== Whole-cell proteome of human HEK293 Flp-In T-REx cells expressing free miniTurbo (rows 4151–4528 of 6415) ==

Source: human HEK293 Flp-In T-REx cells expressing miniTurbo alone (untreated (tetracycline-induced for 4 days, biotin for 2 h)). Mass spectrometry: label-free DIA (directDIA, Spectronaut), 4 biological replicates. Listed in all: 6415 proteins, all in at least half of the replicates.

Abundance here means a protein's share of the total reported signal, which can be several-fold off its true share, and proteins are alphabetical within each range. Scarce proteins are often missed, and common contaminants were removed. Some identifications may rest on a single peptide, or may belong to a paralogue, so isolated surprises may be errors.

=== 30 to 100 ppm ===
- ACP2, Lysosomal acid phosphatase
- ACSF2, Medium-chain acyl-CoA ligase ACSF2, mitochondrial
- ACTR6, Actin-related protein 6
- ADAM9, Disintegrin and metalloproteinase domain-containing protein 9
- ADAT3, Probable inactive tRNA-specific adenosine deaminase-like protein 3
- AFG2B, ATPase family gene 2 protein homolog B
- AGFG2, Arf-GAP domain and FG repeat-containing protein 2
- AHCYL1, S-adenosylhomocysteine hydrolase-like protein 1
- AHNAK, Neuroblast differentiation-associated protein AHNAK
- AKT1, RAC-alpha serine/threonine-protein kinase
- AKT3, RAC-gamma serine/threonine-protein kinase
- AKTIP, AKT-interacting protein
- ALG3, Dol-P-Man:Man(5)GlcNAc(2)-PP-Dol alpha-1,3-mannosyltransferase
- ALG8, Dolichyl pyrophosphate Glc1Man9GlcNAc2 alpha-1,3-glucosyltransferase
- ALG9, Alpha-1,2-mannosyltransferase ALG9
- ANAPC4, Anaphase-promoting complex subunit 4
- ANKMY2, Ankyrin repeat and MYND domain-containing protein 2
- ANKRD17, Ankyrin repeat domain-containing protein 17
- ANKRD54, Ankyrin repeat domain-containing protein 54
- ANXA3, Annexin A3
- APH1A, Gamma-secretase subunit APH-1A
- APTX, Aprataxin
- ARID2, AT-rich interactive domain-containing protein 2
- ARL8A, ADP-ribosylation factor-like protein 8A
- ARMC10, Armadillo repeat-containing protein 10
- ARMCX3, Armadillo repeat-containing X-linked protein 3
- ATP2B4, Plasma membrane calcium-transporting ATPase 4
- ATP5IF1, ATPase inhibitor, mitochondrial
- ATRIP, ATR-interacting protein
- AURKA, Aurora kinase A
- BAG5, BAG family molecular chaperone regulator 5
- BET1, BET1 homolog
- BLOC1S3, Biogenesis of lysosome-related organelles complex 1 subunit 3
- BOD1, Biorientation of chromosomes in cell division protein 1
- BOLA3, BolA-like protein 3
- BRAF, Serine/threonine-protein kinase B-raf
- BRAP, BRCA1-associated protein
- C2orf49, Ashwin
- C5orf22, UPF0489 protein C5orf22
- C9orf78, Splicing factor C9orf78
- CAMKMT, Calmodulin-lysine N-methyltransferase
- CAMSAP3, Calmodulin-regulated spectrin-associated protein 3
- CAND2, Cullin-associated NEDD8-dissociated protein 2
- CAPN7, Calpain-7
- CARMIL2, Capping protein, Arp2/3 and myosin-I linker protein 2
- CAVIN1, Caveolae-associated protein 1
- CBX4, E3 SUMO-protein ligase CBX4
- CCDC59, Thyroid transcription factor 1-associated protein 26
- CCDC91, Coiled-coil domain-containing protein 91
- CCNT1, Cyclin-T1
- CD99L2, CD99 antigen-like protein 2
- CDC7, Cell division cycle 7-related protein kinase
- CDK17, Cyclin-dependent kinase 17
- CEPT1, Choline/ethanolaminephosphotransferase 1
- CHMP6, Charged multivesicular body protein 6
- CHST14, Carbohydrate sulfotransferase 14
- CHUK, Inhibitor of nuclear factor kappa-B kinase subunit alpha
- CIP2A, Protein CIP2A
- CLASP1, CLIP-associating protein 1
- CLASP2, CLIP-associating protein 2
- CNOT8, CCR4-NOT transcription complex subunit 8
- COA5, Cytochrome c oxidase assembly factor 5
- COG2, Conserved oligomeric Golgi complex subunit 2
- COG7, Conserved oligomeric Golgi complex subunit 7
- COLEC12, Collectin-12
- COMMD7, COMM domain-containing protein 7
- COMMD8, COMM domain-containing protein 8
- COQ5, 2-methoxy-6-polyprenyl-1,4-benzoquinol methylase, mitochondrial
- COX11, Cytochrome c oxidase assembly protein COX11, mitochondrial
- CPPED1, Serine/threonine-protein phosphatase CPPED1
- CTH, Cystathionine gamma-lyase
- DAB2, Disabled homolog 2
- DCP2, m7GpppN-mRNA hydrolase
- DDX59, Probable ATP-dependent RNA helicase DDX59
- DHX57, Putative ATP-dependent RNA helicase DHX57
- DIPK1B, Divergent protein kinase domain 1B
- DLG3, Disks large homolog 3
- DNAJB12, DnaJ homolog subfamily B member 12
- DPYSL4, Dihydropyrimidinase-related protein 4
- DTNBP1, Dysbindin
- DUS1L, tRNA-dihydrouridine(16/17) synthase [NAD(P)(+)]-like
- DYNC2H1, Cytoplasmic dynein 2 heavy chain 1
- EFHD1, EF-hand domain-containing protein D1
- EFNB1, Ephrin-B1
- ELF2, ETS-related transcription factor Elf-2
- ELP4, Elongator complex protein 4
- ELP6, Elongator complex protein 6
- ENDOD1, Endonuclease domain-containing 1 protein
- ENPP1, Ectonucleotide pyrophosphatase/phosphodiesterase family member 1
- EPHX2, Bifunctional epoxide hydrolase 2
- EPN2, Epsin-2
- EPS8, Epidermal growth factor receptor kinase substrate 8
- ERBIN, Erbin
- ERCC1, DNA excision repair protein ERCC-1
- ERLIN1, Erlin-1
- ESF1, ESF1 homolog
- EXD2, Exonuclease 3'-5' domain-containing protein 2
- EXOC1, Exocyst complex component 1
- EXOC5, Exocyst complex component 5
- FAIM, Fas apoptotic inhibitory molecule 1
- FAM3A, Protein FAM3A
- FAM91A1, Protein FAM91A1
- FARP1, FERM, ARHGEF and pleckstrin domain-containing protein 1
- FBRSL1, Fibrosin-1-like protein
- FBXO45, F-box/SPRY domain-containing protein 1
- FCHO2, F-BAR domain only protein 2
- FHIP2A, FHF complex subunit HOOK interacting protein 2A
- FHL3, Four and a half LIM domains protein 3
- FKBP7, Peptidyl-prolyl cis-trans isomerase FKBP7
- FKRP, Ribitol 5-phosphate transferase FKRP
- FNBP4, Formin-binding protein 4
- FNDC3A, Fibronectin type-III domain-containing protein 3A
- FSD1, Fibronectin type III and SPRY domain-containing protein 1
- FUCA2, Plasma alpha-L-fucosidase
- GABARAPL1, Gamma-aminobutyric acid receptor-associated protein-like 1
- GABPB1, GA-binding protein subunit beta-1
- GAK, Cyclin-G-associated kinase
- GALNT3, Polypeptide N-acetylgalactosaminyltransferase 3
- GAN, Gigaxonin
- GDPD1, Lysophospholipase D GDPD1
- GDPGP1, GDP-D-glucose phosphorylase 1
- GGA3, ADP-ribosylation factor-binding protein GGA3
- GMDS, GDP-mannose 4,6 dehydratase
- GOLGB1, Golgin subfamily B member 1
- GPALPP1, GPALPP motifs-containing protein 1
- GPHN, Gephyrin
- GPR107, Protein GPR107
- GPT2, Alanine aminotransferase 2
- GTF2E1, General transcription factor IIE subunit 1
- GTF2H4, General transcription factor IIH subunit 4
- GTPBP3, 5-taurinomethyluridine-[tRNA] synthase subunit GTPB3, mitochondrial
- GUF1, Translation factor GUF1, mitochondrial
- H2AC20/H2AC18, Histone H2A type 2-C
- HAUS3, HAUS augmin-like complex subunit 3
- HCCS, Holocytochrome c-type synthase
- HDDC3, Guanosine-3',5'-bis(diphosphate) 3'-pyrophosphohydrolase MESH1
- HECTD3, E3 ubiquitin-protein ligase HECTD3
- HELZ, Probable helicase with zinc finger domain
- HEMK2, Methyltransferase HEMK2
- HLTF, Helicase-like transcription factor
- HPCAL1, Hippocalcin-like protein 1
- HSCB, Iron-sulfur cluster co-chaperone protein HscB
- IAH1, Isoamyl acetate-hydrolyzing esterase 1 homolog
- IFIT5, Interferon-induced protein with tetratricopeptide repeats 5
- IGF1R, Insulin-like growth factor 1 receptor
- IKBKB, Inhibitor of nuclear factor kappa-B kinase subunit beta
- IMPA2, Inositol monophosphatase 2
- INPP1, Inositol polyphosphate 1-phosphatase
- INPPL1, Phosphatidylinositol 3,4,5-trisphosphate 5-phosphatase 2
- INTS5, Integrator complex subunit 5
- INTS9, Integrator complex subunit 9
- ITGA5, Integrin alpha-5
- JMY, Junction-mediating and -regulatory protein
- KDM4A, Lysine-specific demethylase 4A
- KEAP1, Kelch-like ECH-associated protein 1
- KIAA1191, Putative monooxygenase p33MONOX
- KNOP1, Lysine-rich nucleolar protein 1
- L3HYPDH, Trans-3-hydroxy-L-proline dehydratase
- LANCL2, LanC-like protein 2
- LCMT2, tRNA wybutosine-synthesizing protein 4
- LDLRAP1, Low density lipoprotein receptor adapter protein 1
- LETMD1, LETM1 domain-containing protein 1
- LGALS1, Galectin-1
- LMCD1, LIM and cysteine-rich domains protein 1
- LPGAT1, Acyl-CoA:lysophosphatidylglycerol acyltransferase 1
- LPP, Lipoma-preferred partner
- LRCH2, Leucine-rich repeat and calponin homology domain-containing protein 2
- LRRC8A, Volume-regulated anion channel subunit LRRC8A
- LUZP1, Leucine zipper protein 1
- MAF1, Repressor of RNA polymerase III transcription MAF1 homolog
- MAN2B1, Lysosomal alpha-mannosidase
- MAP4K5, Mitogen-activated protein kinase kinase kinase kinase 5
- MAPK12, Mitogen-activated protein kinase 12
- MAU2, MAU2 chromatid cohesion factor homolog
- MED27, Mediator of RNA polymerase II transcription subunit 27
- MED30, Mediator of RNA polymerase II transcription subunit 30
- METTL17, Ribosome assembly protein METTL17, mitochondrial
- METTL2A, tRNA N(3)-cytidine methyltransferase METTL2A
- MFN1, Mitofusin-1
- MICALL1, MICAL-like protein 1
- MKLN1, Muskelin
- MOSPD2, Motile sperm domain-containing protein 2
- MPDZ, Multiple PDZ domain protein
- MPHOSPH10, U3 small nucleolar ribonucleoprotein protein MPP10
- MRPL30, Large ribosomal subunit protein uL30m
- MTARC2, Mitochondrial amidoxime reducing component 2
- MTG1, Mitochondrial ribosome-associated GTPase 1
- MTMR1, Phosphatidylinositol-3-phosphate phosphatase MTMR1
- MYH10, Myosin-10
- MYO5A, Unconventional myosin-Va
- NAGLU, Alpha-N-acetylglucosaminidase
- NCK1, SH2/SH3 adapter protein NCK1
- NCK2, Cytoplasmic protein NCK2
- NCOA5, Nuclear receptor coactivator 5
- NCR3LG1, Natural cytotoxicity triggering receptor 3 ligand 1
- NDOR1, NADPH-dependent diflavin oxidoreductase 1
- NDRG2, Protein NDRG2
- NEDD4, E3 ubiquitin-protein ligase NEDD4
- NEDD4L, E3 ubiquitin-protein ligase NEDD4-like
- NEMF, Ribosome quality control complex subunit NEMF
- NFKB1, Nuclear factor NF-kappa-B p105 subunit
- NFXL1, NF-X1-type zinc finger protein NFXL1
- NME7, Nucleoside diphosphate kinase homolog 7
- NMT2, Glycylpeptide N-tetradecanoyltransferase 2
- NOL11, Nucleolar protein 11
- NOM1, Nucleolar MIF4G domain-containing protein 1
- NOTCH2, Neurogenic locus notch homolog protein 2
- NR3C1, Glucocorticoid receptor
- NSMCE3, Non-structural maintenance of chromosomes element 3 homolog
- NT5C3B, 7-methylguanosine phosphate-specific 5'-nucleotidase
- NXT1, NTF2-related export protein 1
- OSER1, Oxidative stress-responsive serine-rich protein 1
- OTUD4, OTU domain-containing protein 4
- OTUD5, OTU domain-containing protein 5
- PABIR2, PABIR family member 2
- PARG, Poly(ADP-ribose) glycohydrolase
- PARL, Presenilin-associated rhomboid-like protein, mitochondrial
- PAXIP1, PAX-interacting protein 1
- PBX1, Pre-B-cell leukemia transcription factor 1
- PCIF1, mRNA (2'-O-methyladenosine-N(6)-)-methyltransferase
- PEX1, Peroxisomal ATPase PEX1
- PGS1, CDP-diacylglycerol--glycerol-3-phosphate 3-phosphatidyltransferase, mitochondrial
- PHRF1, PHD and RING finger domain-containing protein 1
- PICALM, Phosphatidylinositol-binding clathrin assembly protein
- PIK3C3, Phosphatidylinositol 3-kinase catalytic subunit type 3
- PIK3R4, Phosphoinositide 3-kinase regulatory subunit 4
- POLR2D, DNA-directed RNA polymerase II subunit RPB4
- POLR3A, DNA-directed RNA polymerase III subunit RPC1
- POLR3B, DNA-directed RNA polymerase III subunit RPC2
- POLR3E, DNA-directed RNA polymerase III subunit RPC5
- POM121C, Nuclear envelope pore membrane protein POM 121C
- POMGNT1, Protein O-linked-mannose beta-1,2-N-acetylglucosaminyltransferase 1
- PPM1A, Protein phosphatase 1A
- PRORP, Mitochondrial ribonuclease P catalytic subunit
- PSME3IP1, PSME3-interacting protein
- PSME4, Proteasome activator complex subunit 4
- PTDSS1, Phosphatidylserine synthase 1
- PTPN14, Tyrosine-protein phosphatase non-receptor type 14
- PTPN23, Tyrosine-protein phosphatase non-receptor type 23
- PTPRG, Receptor-type tyrosine-protein phosphatase gamma
- PUM3, Pumilio homolog 3
- QRSL1, Glutamyl-tRNA(Gln) amidotransferase subunit A, mitochondrial
- QTRT1, Queuine tRNA-ribosyltransferase catalytic subunit 1
- R3HCC1, R3H and coiled-coil domain-containing protein 1
- RAB31, Ras-related protein Rab-31
- RAB39B, Ras-related protein Rab-39B
- RABEP1, Rab GTPase-binding effector protein 1
- RABGAP1, Rab GTPase-activating protein 1
- RAD1, Cell cycle checkpoint protein RAD1
- RAD51AP1, RAD51-associated protein 1
- RAI14, Ankycorbin
- RALGAPB, Ral GTPase-activating protein subunit beta
- RANGRF, Ran guanine nucleotide release factor
- RBM5, RNA-binding protein 5
- RBMS1, RNA-binding motif, single-stranded-interacting protein 1
- RFX1, MHC class II regulatory factor RFX1
- RIDA, 2-iminobutanoate/2-iminopropanoate deaminase
- RILPL1, RILP-like protein 1
- RIOK2, Serine/threonine-protein kinase RIO2
- RNF170, E3 ubiquitin-protein ligase RNF170
- ROCK1, Rho-associated protein kinase 1
- RPAP1, RNA polymerase II-associated protein 1
- RPRD2, Regulation of nuclear pre-mRNA domain-containing protein 2
- RPS6KA5, Ribosomal protein S6 kinase alpha-5
- RRAGA, Ras-related GTP-binding protein A
- RSBN1L, Lysine-specific demethylase RSBN1L
- RTKN, Rhotekin
- RUFY1, RUN and FYVE domain-containing protein 1
- RYBP, RING1 and YY1-binding protein
- SAAL1, Protein SAAL1
- SATB2, DNA-binding protein SATB2
- SBNO1, Protein strawberry notch homolog 1
- SCAF11, Protein SCAF11
- SCNM1, Sodium channel modifier 1
- SCYL2, SCY1-like protein 2
- SEC62, Translocation protein SEC62
- SEL1L, Protein sel-1 homolog 1
- SENP8, Sentrin-specific protease 8
- SETD1A, Histone-lysine N-methyltransferase SETD1A
- SETDB1, Histone-lysine N-methyltransferase SETDB1
- SFSWAP, Splicing factor, suppressor of white-apricot homolog
- SGF29, SAGA-associated factor 29
- SHC1, SHC-transforming protein 1
- SKA1, SKA complex subunit 1
- SKA2, Spindle and kinetochore-associated protein 2
- SKI, Ski oncogene
- SLAIN2, SLAIN motif-containing protein 2
- SLC12A9, Solute carrier family 12 member 9
- SLC25A30, Kidney mitochondrial carrier protein 1
- SLC25A32, Solute carrier family 25 member 32
- SLC35F1, Solute carrier family 35 member F1
- SLC39A7, Zinc transporter SLC39A7
- SLC44A1, Choline transporter-like protein 1
- SLC5A3, Sodium/myo-inositol cotransporter
- SLC7A6, Y+L amino acid transporter 2
- SLTM, SAFB-like transcription modulator
- SMG5, Nonsense-mediated mRNA decay factor SMG5
- SMG7, Nonsense-mediated mRNA decay factor SMG7
- SMG9, Nonsense-mediated mRNA decay factor SMG9
- SNAP47, Synaptosomal-associated protein 47
- SNCB, Beta-synuclein
- SNRNP35, U11/U12 small nuclear ribonucleoprotein 35 kDa protein
- SNTB1, Beta-1-syntrophin
- SNX17, Sorting nexin-17
- SNX18, Sorting nexin-18
- SPIN1, Spindlin-1
- SPINT2, Kunitz-type protease inhibitor 2
- SPTLC2, Serine palmitoyltransferase 2
- SRC, Proto-oncogene tyrosine-protein kinase Src
- STAT5B, Signal transducer and activator of transcription 5B
- STK11, Serine/threonine-protein kinase STK11
- STK38L, Serine/threonine-protein kinase 38-like
- STXBP1, Syntaxin-binding protein 1
- STXBP2, Syntaxin-binding protein 2
- SUDS3, Sin3 histone deacetylase corepressor complex component SDS3
- SUPT7L, STAGA complex 65 subunit gamma
- SWAP70, Switch-associated protein 70
- TAF12, Transcription initiation factor TFIID subunit 12
- TAF6L, TAF6-like RNA polymerase II p300/CBP-associated factor-associated factor 65 kDa subunit 6L
- TAF9, Transcription initiation factor TFIID subunit 9
- TAF9B, Transcription initiation factor TFIID subunit 9B
- TAOK2, Serine/threonine-protein kinase TAO2
- TBC1D22A, TBC1 domain family member 22A
- TBC1D23, TBC1 domain family member 23
- TERF2, Telomeric repeat-binding factor 2
- TIMM29, Mitochondrial import inner membrane translocase subunit Tim29
- TJP1, Tight junction protein 1
- TKFC, Triokinase/FMN cyclase
- TLK1, Serine/threonine-protein kinase tousled-like 1
- TMEM168, Transmembrane protein 168
- TMEM201, Transmembrane protein 201
- TMEM223, Transmembrane protein 223
- TMEM87A, Transmembrane protein 87A
- TNPO2, Transportin-2
- TOR1B, Torsin-1B
- TRAPPC10, Trafficking protein particle complex subunit 10
- TRAPPC9, Trafficking protein particle complex subunit 9
- TRIM4, E3 ubiquitin-protein ligase TRIM4
- TRIP12, E3 ubiquitin-protein ligase TRIP12
- TRMT5, tRNA (guanine(37)-N(1))-methyltransferase
- TSEN54, tRNA-splicing endonuclease subunit Sen54
- TSR3, 18S rRNA aminocarboxypropyltransferase
- TTC13, Tetratricopeptide repeat protein 13
- TUBGCP4, Gamma-tubulin complex component 4
- TWSG1, Twisted gastrulation protein homolog 1
- TXNDC9, Thioredoxin domain-containing protein 9
- UBAC1, Ubiquitin-associated domain-containing protein 1
- UBE2H, Ubiquitin-conjugating enzyme E2 H
- UBE2Q1, Ubiquitin-conjugating enzyme E2 Q1
- URB1, Nucleolar pre-ribosomal-associated protein 1
- USF1, Upstream stimulatory factor 1
- USP16, Ubiquitin carboxyl-terminal hydrolase 16
- UTP3, Something about silencing protein 10
- UTRN, Utrophin
- VAMP4, Vesicle-associated membrane protein 4
- VASP, Vasodilator-stimulated phosphoprotein
- VIRMA, Protein virilizer homolog
- VPS18, Vacuolar protein sorting-associated protein 18 homolog
- VPS26B, Vacuolar protein sorting-associated protein 26B
- VPS35L, VPS35 endosomal protein-sorting factor-like
- VPS51, Vacuolar protein sorting-associated protein 51 homolog
- WASF1, Actin-binding protein WASF1
- WDR45B, WD repeat domain phosphoinositide-interacting protein 3
- WDR62, WD repeat-containing protein 62
- WDR7, WD repeat-containing protein 7
- XPNPEP3, Xaa-Pro aminopeptidase 3
- XPO4, Exportin-4
- XPO6, Exportin-6
- ZC3H13, Zinc finger CCCH domain-containing protein 13
- ZFYVE16, Zinc finger FYVE domain-containing protein 16
- ZIC2, Zinc finger protein ZIC 2
- ZMAT2, Zinc finger matrin-type protein 2
- ZMYM4, Zinc finger MYM-type protein 4
- ZNF326, DBIRD complex subunit ZNF326
- ZNF787, Zinc finger protein 787
- ZNF830, Zinc finger protein 830
- ZWILCH, Protein zwilch homolog
- ZWINT, Outer kinetochore KNL1 complex subunit ZWINT